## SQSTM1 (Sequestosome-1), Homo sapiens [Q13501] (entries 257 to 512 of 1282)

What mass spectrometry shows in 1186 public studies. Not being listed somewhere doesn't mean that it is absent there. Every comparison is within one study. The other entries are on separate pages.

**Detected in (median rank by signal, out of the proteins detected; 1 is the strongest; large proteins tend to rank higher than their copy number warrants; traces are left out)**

• MCF10A cells | rank 1100 of 3400 (11 studies, middle half 920 to 1600)
• SK-N-SH cells (Homo sapiens with Severe acute respiratory syndrome coronavirus 2) | rank 1300 of 4600 (1 study)
• Flp-In 293 cells | rank 1700 of 7700 (1 study)
• coronary artery endothelial cells | rank 1400 of 4700 (3 studies, 1300 to 1400)
• LS180 cells | rank 2100 of 11000 (1 study)
• OMM2.3 cells | rank 1100 of 3300 (1 study)
• oral squamous cell carcinoma | rank 1300 of 4600 (1 study)
• monocytes | rank 1100 of 3000 (3 studies, 1000 to 1800)
• MO3.13 cells | rank 1100 of 3200 (1 study)
• skin fibroblasts | rank 1300 of 4100 (9 studies, middle half 1100 to 1700)
• LS1034 cells | rank 1800 of 7900 (1 study)
• renal proximal tubular epithelial cells (Homo sapiens with BK polyomavirus) | rank 1700 of 7500 (1 study)
• bone marrow mesenchymal progenitor cells | rank 1200 of 3500 (1 study)
• HBEC3-KT cells | rank 1400 of 4600 (1 study)
• MCF-7 cells | rank 1300 of 4200 (31 studies, middle half 820 to 2100)
• MDA-MB-468 cells | rank 1500 of 5600 (5 studies, 950 to 2900)
• AC16 cells (Homo sapiens with Severe acute respiratory syndrome coronavirus 2) | rank 1300 of 4400 (1 study)
• SNU-387 cells | rank 1600 of 6300 (2 studies, 880 to 2400)
• PLB-985 cells | rank 1600 of 5900 (1 study)
• LP-1 cells | rank 1800 of 8100 (1 study)
• dental pulp stem cells | rank 1300 of 4400 (1 study)
• U1 cells (Homo sapiens with Human immunodeficiency virus 1) | rank 1600 of 6400 (1 study)
• SW480 cells | rank 1700 of 6700 (8 studies, middle half 1200 to 2900)
• microglia | rank 1800 of 7200 (1 study)
• KBM-7 cells | rank 1800 of 7500 (1 study)
• HL-60 cells | rank 1500 of 5400 (5 studies, 840 to 2600)
• SNU-C5 cells | rank 1900 of 8000 (1 study)
• OMM2.5 cells | rank 1200 of 3400 (1 study)
• SNU-C5 cells (Homo sapiens with Escherichia coli) | rank 2000 of 9100 (1 study)
• A549-ACE2 cells | rank 1600 of 5700 (3 studies, 55 to 4300)
• CD8+ T cells | rank 1100 of 2900 (1 study)
• NT2-D1 cells | rank 1500 of 4800 (1 study)
• urothelial cells | rank 1800 of 7500 (1 study)
• skeletal muscle myotubes | rank 1200 of 3400 (2 studies, 970 to 1500)
• vertebra bone marrow | rank 1600 of 5400 (1 study)
• pelvis bone marrow | rank 1600 of 5500 (1 study)
• renal proximal tubular epithelial cells | rank 1800 of 7500 (1 study)
• OCI cells | rank 1100 of 2900 (1 study)
• cerebrospinal fluid | rank 780 of 1300 (3 studies, 250 to 1100)
• synovial fibroblasts | rank 1400 of 4100 (2 studies, 800 to 1900)
• TIG-3 cells | rank 1700 of 6700 (1 study)
• glioblastoma cells | rank 1800 of 6800 (4 studies, 140 to 3700)
• mesenchymal stem cells | rank 1500 of 4800 (4 studies, 870 to 1800)
• HFF-1 cells | rank 1500 of 4700 (4 studies, 380 to 1800)
• ERα-CALUX cells | rank 1500 of 4700 (1 study)
• NCH82 cells | rank 1100 of 2600 (1 study)
• meibomian gland carcinoma cells | rank 1300 of 3800 (1 study)
• 293T cells | rank 1600 of 5400 (2 studies, 440 to 2700)
• HUVEC | rank 1700 of 6300 (6 studies, 780 to 2700)
• astrocytes | rank 1500 of 4800 (2 studies, 660 to 2300)
• urothelial cells (Homo sapiens with BK polyomavirus) | rank 1900 of 7500 (1 study)
• brain endothelial cells | rank 2000 of 8500 (1 study)
• urothelial tumoroids | rank 1300 of 3800 (1 study)
• HFFF-TERT fibroblasts (Homo sapiens with Vaccinia virus) | rank 1800 of 6900 (2 studies, 980 to 2700)
• dermal lymphatic endothelial cells | rank 1500 of 4600 (1 study)
• Ishikawa cells | rank 1600 of 5400 (2 studies)
• sputum | rank 1100 of 2600 (1 study)
• BT-474 cells | rank 1700 of 5800 (4 studies, 1400 to 3200)
• hepatocyte spheroids | rank 1200 of 3200 (3 studies, 1200 to 1300)
• pancreatic stellate cells | rank 1400 of 4200 (1 study)
• endometrial stromal cells | rank 790 of 1300 (1 study)
• HCC1937 cells | rank 1400 of 4100 (1 study)
• N/TERT keratinocytes | rank 1500 of 4700 (1 study)
• 92-1 cells | rank 1200 of 2900 (1 study)
• MRC-5 cells (Homo sapiens with Simian adenovirus Y25 with Severe acute respiratory syndrome coronavirus 2) | rank 1700 of 5900 (1 study)
• Caco-2 cells | rank 1600 of 4900 (6 studies, 930 to 2400)
• diffuse intrinsic pontine glioma cells | rank 1300 of 3300 (1 study)
• NCI-H1975 cells | rank 1700 of 5500 (2 studies, 1500 to 1900)
• SaOS-2 cells | rank 1700 of 5400 (2 studies, 1300 to 2000)
• lymphoblastoid cells | rank 1400 of 3600 (2 studies, 1300 to 1400)
• HCT116 cells | rank 1700 of 5400 (32 studies, middle half 1200 to 2300)
• organotypic epidermis | rank 1900 of 6700 (1 study)
• KM12L4a cells | rank 1700 of 5600 (1 study)
• soleus muscle | rank 1400 of 3600 (1 study)
• CD4+ CAR-T cells | rank 1700 of 5100 (1 study)
• amniotic fluid cells | rank 1200 of 2700 (1 study)
• macrophages | rank 1500 of 3900 (1 study)
• CHLA-266 cells | rank 1200 of 2700 (1 study)
• kidney endothelial cells | rank 2200 of 8500 (1 study)
• SGBS preadipocytes | rank 1200 of 2600 (1 study)
• motor cortex | rank 1300 of 3000 (1 study)
• HCA2 fibroblasts | rank 1000 of 2000 (1 study)
• B cells | rank 1700 of 4900 (2 studies, 1400 to 1900)
• SK-BR-3 cells | rank 1800 of 5600 (3 studies, 510 to 3100)
• hTERT-BJ-5ta fibroblasts | rank 1200 of 2300 (1 study)
• cardiac fibroblasts | rank 1400 of 3200 (2 studies, 1100 to 1600)
• HepG2 cells | rank 1900 of 6200 (19 studies, middle half 950 to 2400)
• THP-1 cells | rank 1700 of 4800 (14 studies, middle half 1400 to 2300)
• RPE1 cells | rank 1300 of 3000 (5 studies, 700 to 2800)
• granulosa cells | rank 1500 of 4000 (4 studies, 940 to 2200)
• imBMEP-A cells | rank 1400 of 3500 (1 study)
• T-REx-293 cells | rank 2000 of 7100 (2 studies, 2000 to 2100)
• podocytes | rank 1300 of 2700 (2 studies, 940 to 1600)
• HaCaT cells | rank 1200 of 2500 (9 studies, middle half 510 to 1400)
• PSN1 cells | rank 2300 of 8900 (1 study)
• SK-N-SH cells (Homo sapiens with West Nile virus) | rank 1400 of 3200 (1 study)
• MRC-5 cells | rank 1700 of 4700 (2 studies, 1300 to 2000)
• urothelial tumor cells | rank 1500 of 3700 (1 study)
• KYSE-270 cells | rank 2200 of 8300 (1 study)
• NIH:OVCAR-3 cells | rank 1700 of 4900 (1 study)
• fibroblasts (Homo sapiens with human cytomegalovirus) | rank 2000 of 6600 (1 study)
• WM239A cells | rank 2100 of 7200 (1 study)
• keratinocytes | rank 1600 of 4100 (6 studies, 580 to 1800)
• 2102Ep cells | rank 1400 of 3200 (1 study)
• OVSAHO cells | rank 1800 of 5000 (1 study)
• astrocytes (Homo sapiens with Severe acute respiratory syndrome coronavirus 2) | rank 1900 of 5600 (1 study)
• liver metastasis | rank 2100 of 7000 (1 study)
• PL-21 cells | rank 1900 of 5700 (1 study)
• EA.hy926 cells | rank 2200 of 7900 (2 studies, 2100 to 2300)
• PNT1A cells | rank 1800 of 5300 (1 study)
• white matter | rank 2100 of 6900 (1 study)
• myoblasts | rank 1500 of 3400 (1 study)
• glioblastoma primary cells | rank 1400 of 3200 (1 study)
• NBL-S cells | rank 1600 of 3900 (1 study)
• dermal microvascular endothelial cells | rank 2100 of 6700 (2 studies, 1700 to 2500)
• NCI-H929 cells | rank 2400 of 8500 (1 study)
• SK-N-SH cells (Homo sapiens with Japanese encephalitis virus) | rank 1400 of 3200 (1 study)
• hepatocytes | rank 1800 of 5100 (3 studies, 1700 to 2200)
• aortic endothelial cells | rank 2000 of 6100 (2 studies, 1700 to 2400)
• intracellular in epithelial cells (Pseudomonas aeruginosa with Homo sapiens) | rank 1700 of 4200 (1 study)
• melanoma tumor | rank 1300 of 2700 (1 study)
• SD-1 cells | rank 2000 of 5700 (1 study)
• QBI-293 cells | rank 2200 of 7000 (1 study)
• cytotrophoblast progenitor cells | rank 1400 of 2900 (1 study)
• cardiac endothelial cells | rank 2400 of 8400 (1 study)
• NB1 cells | rank 2400 of 8300 (2 studies, 1800 to 2900)
• SIG-M5 cells | rank 2000 of 5800 (1 study)
• lung endothelial cells | rank 2400 of 8500 (1 study)
• myoblasts (Homo sapiens with Zika virus) | rank 1500 of 3300 (1 study)
• ovarian tumor | rank 2200 of 7300 (3 studies, 1800 to 2800)
• SK-N-BE(2)-C cells | rank 1800 of 4700 (1 study)
• Ramos cells | rank 2000 of 5500 (4 studies, 160 to 2400)
• ovarian clear cell carcinoma cells | rank 2100 of 6100 (1 study)
• retinal pigment epithelium | rank 2200 of 7100 (1 study)
• pancreatic islets | rank 1900 of 5200 (2 studies, 930 to 2900)
• 22Rv1 cells | rank 1900 of 5100 (6 studies, 920 to 3400)
• DKFZ-BT40 cells | rank 2000 of 5600 (1 study)
• oral squamous cell carcinoma tissue | rank 1100 of 1700 (1 study)
• PC-3 and PC-3M cells | rank 1400 of 2600 (1 study)
• HLE-B3 cells | rank 1800 of 4600 (1 study)
• U937 cells | rank 2000 of 5400 (6 studies, 800 to 4000)
• KG-1 cells | rank 2100 of 6000 (1 study)
• liver endothelial cells | rank 2500 of 8400 (1 study)
• LN-18 cells | rank 1300 of 2300 (1 study)
• patient-derived glioblastoma cells | rank 1700 of 4100 (1 study)
• blood outgrowth endothelial cells | rank 2500 of 8300 (1 study)
• cancer-associated fibroblasts | rank 2200 of 6700 (2 studies, 2000 to 2400)
• lung | rank 2000 of 5300 (6 studies, 1200 to 3300)
• proximal tubular epithelial cells | rank 2200 of 6400 (1 study)
• adipose-derived stem cells | rank 1500 of 3100 (1 study)
• MOLM-13 cells | rank 1900 of 4800 (4 studies, 950 to 2700)
• pancreatic ductal adenocarcinoma xenograft (Homo sapiens with Mus musculus) | rank 1400 of 2800 (1 study)
• HMy2.C1R cells | rank 2400 of 7700 (1 study)
• KARPAS-45 cells | rank 1600 of 3400 (1 study)
• skin organoid epidermis | rank 2300 of 7100 (1 study)
• induced hepatocytes | rank 2100 of 5900 (1 study)
• adrenal gland | rank 2300 of 6900 (2 studies, 2200 to 2400)
• SF188 cells | rank 1500 of 2800 (1 study)
• pancreatic β-like cell spheroids | rank 1400 of 2400 (1 study)
• UT-7 cells | rank 2200 of 5900 (1 study)
• HFFF-TERT fibroblasts (Homo sapiens with Human betaherpesvirus 5) | rank 2400 of 7000 (2 studies, 2000 to 2700)
• exocrine pancreas parenchyma | rank 2200 of 5900 (1 study)
• internal thoracic artery endothelial cells | rank 1600 of 3000 (1 study)
• NCI-H292 cells | rank 1300 of 2000 (1 study)
• colorectal adenoma | rank 2100 of 5200 (2 studies, 2000 to 2200)
• lung tumor | rank 2000 of 4700 (5 studies, 1200 to 4400)
• iPSC-derived macrophages | rank 1900 of 4500 (4 studies, 1800 to 2800)
• skeletal muscle | rank 1300 of 2100 (10 studies, middle half 940 to 1600)
• peripheral blood leukocytes | rank 1800 of 4100 (1 study)
• astrocytes (Homo sapiens with Human immunodeficiency virus 1 with Severe acute respiratory syndrome coronavirus 2) | rank 2100 of 5600 (1 study)
• spleen | rank 1600 of 3200 (1 study)
• limbal epithelial stem cells | rank 1800 of 4100 (1 study)
• HAP1 cells | rank 2400 of 7000 (10 studies, middle half 1800 to 3300)
• Caco-2 cells (Homo sapiens with Severe acute respiratory syndrome coronavirus 2) | rank 2100 of 5100 (4 studies, 1600 to 2700)
• LPS141 cells | rank 2400 of 6600 (1 study)
• T47D cells | rank 1900 of 4300 (6 studies, 1400 to 3500)
• fibroblasts | rank 2200 of 5700 (6 studies, 870 to 2700)
• H9 embryonic stem cells | rank 2000 of 4600 (1 study)
• exocrine pancreas | rank 2400 of 6700 (1 study)
• osteoblasts | rank 2500 of 7100 (1 study)
• SUP-T1 cells | rank 1600 of 3100 (1 study)
• CD4+ T cells | rank 2600 of 7700 (2 studies, 2200 to 2900)
• luminal progenitor cells | rank 2200 of 5800 (1 study)
• epidermis | rank 1300 of 1900 (1 study)
• naive T cells | rank 2200 of 5400 (1 study)
• MDA-MB-435 cells | rank 1300 of 2000 (1 study)
• bone marrow leukemic blasts | rank 1400 of 2200 (1 study)
• memory T cells | rank 2200 of 5500 (1 study)
• ME-1 cells | rank 2300 of 5800 (1 study)
• brown adipocytes | rank 1700 of 3100 (1 study)
• NB4 cells | rank 2100 of 4900 (2 studies, 1000 to 3200)
• JeKo-1 cells | rank 2200 of 5500 (1 study)
• SU-DIPGXIII cells | rank 1500 of 2600 (1 study)
• iPSC-derived astrocytes | rank 2500 of 6800 (4 studies, 930 to 3100)
• fibroblasts (Homo sapiens with Murine respirovirus) | rank 2600 of 7300 (1 study)
• carotid artery | rank 1400 of 2200 (1 study)
• kidney tubular epithelial cells | rank 2900 of 9200 (1 study)
• LNCaP cells | rank 2100 of 5000 (8 studies, middle half 1200 to 2400)
• kidney | rank 1700 of 3200 (1 study)
• DAOY cells | rank 2300 of 5900 (2 studies, 670 to 4000)
• fibroblasts (Homo sapiens with Human betaherpesvirus 5) | rank 2500 of 6900 (1 study)
• Huh7 cells (Homo sapiens with MERS coronavirus) | rank 2500 of 6900 (1 study)
• perirhinal cortex | rank 2100 of 4900 (1 study)
• U2OS cells | rank 2200 of 5400 (17 studies, middle half 1700 to 2800)
• myotubes | rank 1800 of 3700 (2 studies, 1100 to 2500)
• choroid plexus organoids | rank 2400 of 6300 (1 study)
• platelets | rank 1900 of 3800 (2 studies, 1700 to 2000)
• germinal vesicle oocytes | rank 2400 of 6000 (1 study)
• colon organoids | rank 2600 of 7500 (1 study)
• breast tumor | rank 1700 of 3100 (4 studies, 1600 to 2600)
• aortic valve | rank 1900 of 3800 (1 study)
• tumor | rank 2400 of 6200 (1 study)
• esophagus | rank 1800 of 3400 (5 studies, 530 to 3500)
• nasal epithelium ALI culture (Homo sapiens with Severe acute respiratory syndrome coronavirus 2) | rank 2000 of 4300 (1 study)
• brainstem organoids | rank 1700 of 3000 (1 study)
• AML cells | rank 2300 of 5800 (4 studies, 1800 to 3100)
• RD cells | rank 2700 of 7700 (2 studies, 2600 to 2800)
• THP-1 cells (Homo sapiens with Mycobacterium marinum) | rank 1700 of 3100 (1 study)
• induced pluripotent stem cells | rank 2700 of 7700 (14 studies, middle half 1800 to 3300)
• adipose tissue mast cells | rank 1700 of 3000 (1 study)
• SK-N-SH cells | rank 1800 of 3300 (1 study)
• HEK293 cells | rank 2500 of 6400 (39 studies, middle half 2000 to 3400)
• coronary artery smooth muscle cells | rank 1900 of 3600 (2 studies, 1200 to 2600)
• HEK293 Flp-In cells | rank 2900 of 8400 (1 study)
• SW1710 cells | rank 1600 of 2500 (1 study)
• cerebral organoids | rank 2600 of 6800 (5 studies, 2100 to 3400)
• 293T cells (Homo sapiens with Severe acute respiratory syndrome coronavirus 2) | rank 2700 of 7600 (1 study)
• liver | rank 2200 of 4900 (15 studies, middle half 1900 to 2600)
• ABC-1 cells | rank 1800 of 3300 (1 study)
• SK-N-BE(2) cells (Homo sapiens with Human alphaherpesvirus 3) | rank 2400 of 5600 (1 study)
• OCI-Ly1 cells | rank 2800 of 7900 (1 study)
• NCI-H2030 cells | rank 2400 of 5600 (2 studies, 1800 to 3000)
• SCaBER cells | rank 2300 of 5400 (1 study)
• sonicate fluid | rank 1700 of 2700 (1 study)
• MV4-11 cells | rank 2600 of 6300 (6 studies, 1200 to 3300)
• embryonic stem cells | rank 2700 of 7100 (6 studies, 1200 to 5700)
• KMS-34 cells | rank 2200 of 4700 (1 study)
• peripheral blood AML blasts | rank 2400 of 5500 (1 study)
• HPB-ALL cells | rank 1800 of 3200 (1 study)
• SKM-1 cells | rank 2500 of 6000 (1 study)
• HSMM-C3 cells | rank 2100 of 4100 (1 study)
• LN-229 cells | rank 1700 of 2900 (1 study)
• HFFF2 cells | rank 2700 of 6700 (1 study)
• melanoma | rank 2800 of 7300 (3 studies, 820 to 4400)
• RC-K8 cells | rank 2900 of 7800 (1 study)
• OCI-AML5 cells | rank 2500 of 5900 (1 study)
• colorectal cancer organoids | rank 2600 of 6200 (3 studies, 900 to 3400)
• iPSC-derived cardiomyocytes | rank 2600 of 6500 (3 studies, 2500 to 2900)
• endometrium | rank 2100 of 4000 (1 study)
• COR-L24 cells | rank 3000 of 8500 (1 study)
• RS4;11 cells | rank 2500 of 5800 (1 study)
• interventricular septum | rank 2400 of 5400 (1 study)
• Kasumi-1 cells | rank 2500 of 5900 (1 study)
• adipocytes | rank 2000 of 3700 (2 studies, 1200 to 2800)
• K562 cells | rank 2600 of 6100 (21 studies, middle half 1900 to 2900)
• HEK293T cells | rank 2600 of 6000 (30 studies, middle half 1800 to 4000)